# S100 calcium-binding protein A13 (S100a13), Rattus norvegicus [D3ZTB5]

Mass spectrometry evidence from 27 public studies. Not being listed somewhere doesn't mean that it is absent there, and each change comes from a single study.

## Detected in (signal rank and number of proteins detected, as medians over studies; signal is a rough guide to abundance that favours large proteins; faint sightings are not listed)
bronchoalveolar lavage fluid; #110 of 470 (1 study)
PC12 cells; #540 of 3700 (2 studies, 330 to 740)
nucleus accumbens; #1100 of 4600 (1 study)
spinal dorsal horn; #740 of 1700 (1 study)
brain; #1400 of 5700 (2 studies, 520 to 2300)
frontal cortex; #1600 of 6700 (1 study)
neocortex; #1200 of 3300 (1 study)
visual cortex; #950 of 1900 (1 study)
hippocampus; #1500 of 4400 (7 studies, 780 to 2200)
heart; #1600 of 3200 (4 studies, 750 to 2000)
colon; #1200 of 1800 (1 study)
medial amygdala; #1900 of 4500 (1 study)
left atrium; #2300 of 5600 (1 study)
cultured neuronal cells; #2400 of 6300 (1 study)
medial prefrontal cortex; #2100 of 4500 (1 study)
right atrium; #2500 of 5700 (1 study)
cortical neurons; #2300 of 4700 (1 study)
right ventricle; #2500 of 5300 (1 study)
left ventricle; #2600 of 5400 (1 study)
neurointermediate lobe of pituitary; #4600 of 7800 (1 study)

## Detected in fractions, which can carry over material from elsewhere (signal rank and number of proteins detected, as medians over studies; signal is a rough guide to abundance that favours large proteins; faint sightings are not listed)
frontal cortex, synaptosomes; #1700 of 6700 (1 study)

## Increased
colon tissue of rats; TNBS-induced ulcerative colitis vs untreated control: 2.7-fold (n=3)
hippocampus of young (1.5-month-old) male rats; NHE6 knockout vs wild type: 1.7-fold (n=7)
hippocampus of 8.5-month-old male rats; NHE6 knockout vs wild type: 1.9-fold (n=7)

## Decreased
colonic epithelial cells isolated from male Wistar Munich rats; bile acid diet (1% w/w, 10 days) vs control diet: 1.7-fold (n=5)

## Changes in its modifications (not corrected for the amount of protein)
S32 phosphorylation (D3ZTB5): differentiated rat L6 myotubes; hyperosmotic stress vs untreated: 2.1-fold higher (n=3)